== Secreted proteins in culture supernatants of Staphylococcus aureus clinical isolates from sun-damaged and cancerous skin ==

Staphylococcus aureus strains swabbed from non-malignant photo-damaged skin, actinic keratoses and squamous cell carcinomas, plus reference type strains, were grown for 24 hours in a chemically defined medium with no added protein. The bacteria were removed by centrifugation and filtration, and the proteins left in the sterile supernatant (the secretome) were identified by shotgun mass spectrometry. The strains differ widely in how strongly their secretomes make skin keratinocytes release inflammatory cytokines such as IL-6.

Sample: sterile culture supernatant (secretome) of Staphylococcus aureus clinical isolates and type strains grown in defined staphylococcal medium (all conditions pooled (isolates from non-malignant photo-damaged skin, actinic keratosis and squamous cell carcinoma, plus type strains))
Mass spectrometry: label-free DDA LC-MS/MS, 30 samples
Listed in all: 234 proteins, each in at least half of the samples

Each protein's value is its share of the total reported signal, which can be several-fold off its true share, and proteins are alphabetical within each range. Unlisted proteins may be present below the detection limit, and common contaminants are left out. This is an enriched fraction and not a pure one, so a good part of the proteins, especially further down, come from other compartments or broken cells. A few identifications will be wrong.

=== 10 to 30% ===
hld (Delta-hemolysin) [Q6GF37]	known location: secreted and host cell membrane

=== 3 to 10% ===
atl (Bifunctional autolysin) [Q6GAG0]	known location: secreted
isaA (Probable transglycosylase IsaA) [Q6G6A5]	known location: secreted
nuc (Thermonuclease) [Q99VJ0]	known location: secreted
psmA1 (Phenol-soluble modulin alpha 1 peptide) [P0C7Y9]

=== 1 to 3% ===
lip1 (Lipase 1) [Q8NUI5]	known location: secreted
lip2 (Lipase 2) [Q8NYC2]	known location: secreted
ltaS (Lipoteichoic acid synthase) [Q99VQ4]	known location: cell membrane and secreted
plc (1-phosphatidylinositol phosphodiesterase) [P45723]	known location: secreted
psmA4 (Phenol-soluble modulin alpha 4 peptide) [P0C827]
SA1813 (Uncharacterized leukocidin-like protein 2) [Q99SN7]
sak (Staphylokinase) [Q6GFB2]	known location: secreted
sbi (Immunoglobulin-binding protein Sbi) [Q8NV09]	known location: secreted and cell membrane
scn (Staphylococcal complement inhibitor) [Q99SU9]	known location: secreted
splB (Serine protease SplB) [Q8NVX6]	known location: secreted
sspP (Staphopain A) [P65826]	known location: secreted

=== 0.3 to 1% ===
asp23 (Alkaline shock protein 23) [Q6GEP7]
blaZ (Beta-lactamase) [P00807]
chp (Chemotaxis inhibitory protein) [Q99SU8]
fba (Fructose-bisphosphate aldolase) [Q6GEV0]
fib (Fibrinogen-binding protein) [Q6GHS9]
hlgB (Gamma-hemolysin component B) [Q5HDD3]
hlgC (Gamma-hemolysin component C) [Q99RL1]
hly (Alpha-hemolysin) [Q2G1X0]
hup (DNA-binding protein HU) [Q99U17]
lukDv (Leucotoxin LukDv) [Q6G8A9]
moaB (Molybdenum cofactor biosynthesis protein B) [Q8NV99]
prsA (Foldase protein PrsA) [Q6G894]
ptsH (Phosphocarrier protein HPr) [Q6GI02]
rplL (Large ribosomal subunit protein bL12) [Q6GBU7]
rpsF (Small ribosomal subunit protein bS6) [Q6GJV3]
rpsP (Small ribosomal subunit protein bS16) [Q6GHJ7]
SAOUHSC_00997 (Uncharacterized protein SAOUHSC_00997) [P52078]
SAOUHSC_02979 (N-acetylmuramoyl-L-alanine amidase domain-containing protein SAOUHSC_02979) [Q2G222]
SAV0840 (UPF0337 protein SAV0840) [Q99VG5]
SAV2004 (Uncharacterized leukocidin-like protein 1) [Q99SN8]
sdrE (Serine-aspartate repeat-containing protein E) [Q2FJ77]
splD (Serine protease SplD) [Q7A4Y3]
ssaA2 (Staphylococcal secretory antigen ssaA2) [Q99RX4]
sspB (Staphopain B) [Q99V46]
trxA (Thioredoxin) [Q6GHU0]
tsf (Elongation factor Ts) [Q8NWZ6]
tuf (Elongation factor Tu) [Q6GJC0]

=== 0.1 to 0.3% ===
ahpC (Alkyl hydroperoxide reductase C) [Q6GJR7]	known location: cytoplasm
clpP (ATP-dependent Clp protease proteolytic subunit) [Q6GIM3]	known location: cytoplasm
codY (Global transcriptional regulator CodY) [Q6GHI0]	known location: cytoplasm
cspA (Cold shock protein CspA) [Q7A5P3]	known location: cytoplasm
cysK (Cysteine synthase) [Q6GJF8]
dnaK (Chaperone protein DnaK) [Q6GGC0]
ebpS (Elastin-binding protein EbpS) [Q8NWM5]	known location: cell membrane
emp (Extracellular matrix protein-binding protein emp) [Q99VJ2]	known location: cell surface
eno (Enolase) [Q6GIL4]	known location: cytoplasm and secreted
entC1 (Enterotoxin type C-1) [P01553]	known location: secreted
entH (Enterotoxin type H) [P0A0M0]	known location: secreted
fda (Fructose-bisphosphate aldolase class 1) [P99117]
frr (Ribosome-recycling factor) [Q6GHH6]	known location: cytoplasm
ftnA (Bacterial non-heme ferritin) [Q99SZ3]	known location: cytoplasm
ftsL (Cell division protein FtsL) [Q2FZ95]	known location: cell membrane
gapA1 (Glyceraldehyde-3-phosphate dehydrogenase 1) [Q6GIL8]	known location: cytoplasm
hchA (Protein/nucleic acid deglycase HchA) [Q8NXY2]	known location: cytoplasm
infA (Translation initiation factor IF-1) [Q6GEK5]	known location: cytoplasm
isaB (Immunodominant staphylococcal antigen B) [Q9LAB5]	known location: secreted
isdA (Iron-regulated surface determinant protein A) [Q99UX4]	known location: secreted and cell wall
lukEv (Leucotoxin LukEv) [Q2FXB0]	known location: secreted
map (Protein map) [Q99QS1]
pdhD (Dihydrolipoyl dehydrogenase) [Q6GHY9]	known location: cytoplasm and membrane
pflB (Formate acetyltransferase) [Q99WZ7]	known location: cytoplasm
rplI (Large ribosomal subunit protein bL9) [Q6GKT0]
rplK (Large ribosomal subunit protein uL11) [Q6GJD1]
rplO (Large ribosomal subunit protein uL15) [Q6GEK2]
rplQ (Large ribosomal subunit protein bL17) [Q99S46]
rpmC (Large ribosomal subunit protein uL29) [Q6GEJ1]
rpmD (Large ribosomal subunit protein uL30) [Q6GEK1]
rpmE2 (Large ribosomal subunit protein bL31B) [Q6GEV5]
rpoY (DNA-directed RNA polymerase subunit epsilon) [Q99V08]
rpsI (Small ribosomal subunit protein uS9) [Q6GEL8]
rpsJ (Small ribosomal subunit protein uS10) [Q931G5]
rpsS (Small ribosomal subunit protein uS19) [Q6GEI7]
SAR1376 (Probable tautomerase SAR1376) [Q6GH41]
SAV1625 (UPF0337 protein SAV1625) [Q99TM4]
SAV1845 (UPF0342 protein SAV1845) [Q99T33]
SAV2368 (Uncharacterized lipoprotein SAV2368) [Q99RQ9]	known location: cell membrane
sle1 (N-acetylmuramoyl-L-alanine amidase sle1) [Q7A7E0]	known location: secreted and cell surface
splA (Serine protease SplA) [Q99T60]	known location: secreted
splE (Serine protease SplE) [Q5HEW4]	known location: secreted
splF (Serine protease SplF) [Q99T61]	known location: secreted
tpiA (Triosephosphate isomerase) [Q6GIL6]	known location: cytoplasm

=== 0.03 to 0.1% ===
acpP (Acyl carrier protein) [Q6GHK3]	known location: cytoplasm
aur (Zinc metalloproteinase aureolysin) [P81177]
blaR1 (Regulatory protein BlaR1) [P18357]	known location: cell membrane
chdC (Coproheme decarboxylase) [Q99W24]
clfA (Clumping factor A) [Q2G015]	known location: secreted and cell wall
ebh (Extracellular matrix-binding protein ebh) [Q6GGX3]	known location: cell membrane
esaA (Type VII secretion system accessory factor EsaA) [Q6GK28]	known location: cell membrane
esxA (Type VII secretion system extracellular protein A) [Q99WU4]	known location: secreted
ftsZ (Cell division protein FtsZ) [Q6GHP9]	known location: cytoplasm
gatC (Aspartyl/glutamyl-tRNA(Asn/Gln) amidotransferase subunit C) [Q6GFF6]
glnA (Glutamine synthetase) [Q6GHC6]	known location: cytoplasm
glyA (Serine hydroxymethyltransferase) [Q6GEW2]	known location: cytoplasm
gpmI (2,3-bisphosphoglycerate-independent phosphoglycerate mutase) [Q8NXL5]
gpsB (Cell cycle protein GpsB) [Q99U42]	known location: cytoplasm
greA (Transcription elongation factor GreA) [Q6GG93]
groES (Co-chaperonin GroES) [Q6GF42]	known location: cytoplasm
katA (Catalase) [Q9L4S1]
ldh1 (L-lactate dehydrogenase 1) [Q6GK73]	known location: cytoplasm
ldh2 (L-lactate dehydrogenase 2) [Q8NUM9]	known location: cytoplasm
lytM (Glycyl-glycine endopeptidase LytM) [Q8NYG1]	known location: secreted
MW0363 (UPF0355 protein MW0363) [Q8NY72]
MW2416 (Putative surface protein MW2416) [Q8NUV0]	known location: secreted and cell wall
P21222 (30 kDa neutral phosphatase)
pbp (Beta-lactam-inducible penicillin-binding protein) [P07944]	known location: cell membrane
pgi (Glucose-6-phosphate isomerase) [P99078]	known location: cytoplasm
pta (Phosphate acetyltransferase) [Q8NXW4]	known location: cytoplasm
qoxA (Probable quinol oxidase subunit 2) [Q99V36]	known location: cell membrane
rplM (Large ribosomal subunit protein uL13) [Q99S51]
rplX (Large ribosomal subunit protein uL24) [Q6GEJ4]
rpmA (Large ribosomal subunit protein bL27) [Q931Q3]
rpmG1 (Large ribosomal subunit protein bL33A) [Q6GGE8]
rpoZ (DNA-directed RNA polymerase subunit omega) [Q6GHM5]
rpsE (Small ribosomal subunit protein uS5) [A6QJ75]
rpsG (Small ribosomal subunit protein uS7) [Q6GJC2]
rpsH (Small ribosomal subunit protein uS8) [Q6GEJ7]
rpsM (Small ribosomal subunit protein uS13) [Q6GEK7]
rpsU (Small ribosomal subunit protein bS21) [Q6GGC5]
rsbV (Anti-sigma-B factor antagonist) [Q6GF07]
SA1975.1 (UPF0457 protein SA1975.1) [Q99S93]
SAOUHSC_00094 (Uncharacterized protein SAOUHSC_00094) [Q2G260]	known location: secreted
SAR0478 (Nucleoid-associated protein SAR0478) [Q6GJJ4]	known location: cytoplasm and nucleoid
SAR1696 (UPF0297 protein SAR1696) [Q6GG86]
SAS1797 (Uncharacterized protein SAS1797) [Q6G859]
SAV1710 (Putative universal stress protein SAV1710) [Q99TF3]	known location: cytoplasm
sceD (Probable transglycosylase SceD) [Q8NVH0]	known location: secreted
sodA (Superoxide dismutase [Mn/Fe] 1) [Q6GGE6]
splC (Serine protease SplC) [Q7A4Y2]	known location: secreted
spoVG (Putative septation protein SpoVG) [Q99WA5]
traP (Signal transduction protein TRAP) [Q7A4W3]	known location: membrane

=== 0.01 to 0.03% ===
adh (Alcohol dehydrogenase) [Q99W07]
adk (Adenylate kinase) [Q6GEK4]	known location: cytoplasm
atpA (ATP synthase subunit alpha) [Q6GEX0]	known location: cell membrane
atpC (ATP synthase epsilon chain) [Q6GEX3]	known location: cell membrane
atpD (ATP synthase subunit beta) [Q6GEX2]	known location: cell membrane
butA (Diacetyl reductase [(S)-acetoin forming]) [Q6GKH9]
clfB (Clumping factor B) [Q6G644]	known location: secreted and cell wall
clpB (Chaperone protein ClpB) [Q99VB5]	known location: cytoplasm
clpL (ATP-dependent Clp protease ATP-binding subunit ClpL) [Q99R88]
copZ (Copper chaperone CopZ) [Q99R79]	known location: cytoplasm
def (Peptide deformylase) [Q8NX78]
efp (Elongation factor P) [Q6GGH0]	known location: cytoplasm
fabF (3-oxoacyl-[acyl-carrier-protein] synthase 2) [Q8NXE1]
fabZ (3-hydroxyacyl-[acyl-carrier-protein] dehydratase FabZ) [Q6GEX6]	known location: cytoplasm
gnd (6-phosphogluconate dehydrogenase, decarboxylating) [Q931R3]
grpE (Protein GrpE) [P99086]	known location: cytoplasm
hlb (Phospholipase C) [Q5HEI1]
hlgA (Gamma-hemolysin component A) [Q6G6Q2]	known location: secreted
infC (Translation initiation factor IF-3) [Q6G8P5]	known location: cytoplasm
lytH (Probable cell wall amidase LytH) [Q7A588]	known location: secreted
mgrA (HTH-type transcriptional regulator MgrA) [Q99VT5]	known location: cytoplasm
MW0073 (Uncharacterized lipoprotein MW0073) [Q8NYU0]	known location: cell membrane
ndk (Nucleoside diphosphate kinase) [Q6GGU2]	known location: cytoplasm
oatA (O-acetyltransferase OatA) [Q99R71]	known location: cell membrane
P17855 (Staphylocoagulase)
pdhC (Dihydrolipoyllysine-residue acetyltransferase component of pyruvate dehydrogenase complex) [Q8NX76]
pgk (Phosphoglycerate kinase) [Q6GIL7]	known location: cytoplasm
rbfA (Ribosome-binding factor A) [Q6GHG5]	known location: cytoplasm
ribH (6,7-dimethyl-8-ribityllumazine synthase) [Q5HF08]
rplE (Large ribosomal subunit protein uL5) [Q99S33]
rplF (Large ribosomal subunit protein uL6) [Q99S36]
rplJ (Large ribosomal subunit protein uL10) [Q6GJC9]
rplV (Large ribosomal subunit protein uL22) [Q99S26]
rplY (Large ribosomal subunit protein bL25) [Q99WA2]
rpsC (Small ribosomal subunit protein uS3) [Q6GEI9]
rpsK (Small ribosomal subunit protein uS11) [Q6GEK8]
SACOL0486 (Uncharacterized lipoprotein SACOL0486) [Q5HIN1]	known location: cell membrane
sarA (Transcriptional regulator SarA) [Q7A732]	known location: cytoplasm
sarR (HTH-type transcriptional regulator SarR) [Q9F0R1]	known location: cytoplasm
SAV1420 (Probable CtpA-like serine protease) [Q99U67]	known location: cell membrane
sdrC (Serine-aspartate repeat-containing protein C) [Q6GJA7]	known location: secreted and cell wall
serS (Serine--tRNA ligase) [Q8NYY2]	known location: cytoplasm
spsB (Signal peptidase IB) [Q6GIC3]	known location: cell membrane
srrA (Transcriptional regulatory protein SrrA) [Q9L524]	known location: cytoplasm
tig (Trigger factor) [Q6GG30]	known location: cytoplasm
trxB (Thioredoxin reductase) [Q6GB66]	known location: cytoplasm

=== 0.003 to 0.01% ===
bsaA (Glutathione peroxidase homolog BsaA) [Q6GHD0]
clpC (ATP-dependent Clp protease ATP-binding subunit ClpC) [Q99W78]
crr (PTS system glucose-specific EIIA component) [Q93P61]
deoC2 (Deoxyribose-phosphate aldolase 2) [Q8NVF5]
fmtA (Teichoic acid D-alanine hydrolase) [Q6GI27]
folD (Bifunctional protein FolD) [Q99V34]
gatB (Aspartyl/glutamyl-tRNA(Asn/Gln) amidotransferase subunit B) [Q9RF06]
gcvH (Glycine cleavage system H protein) [Q6GII3]
guaB (Inosine-5'-monophosphate dehydrogenase) [Q8NY70]
ilvE (Probable branched-chain-amino-acid aminotransferase) [Q6GBT3]
isdC (Iron-regulated surface determinant protein C) [Q99UX3]
lytN (Probable cell wall hydrolase LytN) [Q9ZNI1]
MW0361 (Uncharacterized protein MW0361) [Q8NY74]
MW1650 (UPF0173 metal-dependent hydrolase MW1650) [Q8NW56]
MW2407 (Uncharacterized protein MW2407) [Q8NUV7]
P24121 (Epidermal cell differentiation inhibitor)
pdhB (Pyruvate dehydrogenase E1 component subunit beta) [Q6GHZ1]
pyk (Pyruvate kinase) [Q6GG09]
recA (Protein RecA) [Q6GHF0]
rplD (Large ribosomal subunit protein uL4) [Q6GEI4]
rplT (Large ribosomal subunit protein bL20) [Q6GG27]
rpsR (Small ribosomal subunit protein bS18) [Q6GJV1]
SAR1351 (UPF0291 protein SAR1351) [Q6GH65]
SAUSA300_0555 (3-hexulose-6-phosphate synthase) [Q2FJ70]
SAV0828 (Organic hydroperoxide resistance protein-like) [Q99VH8]
SAV0954 (Putative peptidyl-prolyl cis-trans isomerase) [Q99VD4]
SAV0968 (Uncharacterized protein SAV0968) [Q99VC2]
SAV1015 (Putative phosphoesterase SAV1015) [Q99V77]
SAV1708 (Uncharacterized peptidase SAV1708) [Q99TF5]
SAV1739 (UPF0478 protein SAV1739) [Q99TC5]
SAV1880 (UPF0435 protein SAV1880) [Q99T01]
sodM (Superoxide dismutase [Mn/Fe] 2) [Q6GKH2]
spx (Global transcriptional regulator Spx) [Q6GI88]
sucD (Succinate--CoA ligase [ADP-forming] subunit alpha) [Q8NX01]
tkt (Transketolase) [Q6GH64]
tpx (Thiol peroxidase) [P99146]

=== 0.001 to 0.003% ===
atpF (ATP synthase subunit b) [Q99SF1]
atpH (ATP synthase subunit delta) [Q6GEW9]
dnaN (Beta sliding clamp) [Q6GKU3]
gatA (Glutamyl-tRNA(Gln) amidotransferase subunit A) [Q9RF07]
gpmA (2,3-bisphosphoglycerate-dependent phosphoglycerate mutase) [Q6GE17]
guaA (GMP synthase [glutamine-hydrolyzing]) [Q8NY69]
infB (Translation initiation factor IF-2) [Q8NWZ1]
MW1294 (TelA-like protein MW1294) [Q8NWS1]
ptsI (Phosphoenolpyruvate-protein phosphotransferase) [Q99V14]
rplA (Large ribosomal subunit protein uL1) [Q6GJD0]
rplB (Large ribosomal subunit protein uL2) [Q6GEI6]
rplC (Large ribosomal subunit protein uL3) [Q5HDV8]
rplU (Large ribosomal subunit protein bL21) [Q99TK6]
saeS (Histidine protein kinase SaeS) [Q99VR8]
scdA (Iron-sulfur cluster repair protein ScdA) [Q8NYH4]
upp (Uracil phosphoribosyltransferase) [Q6GEW3]

Delta-hemolysin, a small amphipathic cytolytic peptide, leads the list, followed by the cell-wall hydrolases IsaA and Atl, the related alpha phenol-soluble modulins, thermonuclease, lipases, staphopains, Spl serine proteases and immune-evasion proteins such as Sbi, staphylokinase and SCIN. Cytoplasmic proteins such as elongation factor Tu, fructose-bisphosphate aldolase and ribosomal proteins also appear, as expected from lysis and turnover of bacterial cells in culture. Values are each protein's share of the total signal, not absolute amounts. The pooled profile averages over strains whose toxin output differs greatly, so any single isolate may look quite different.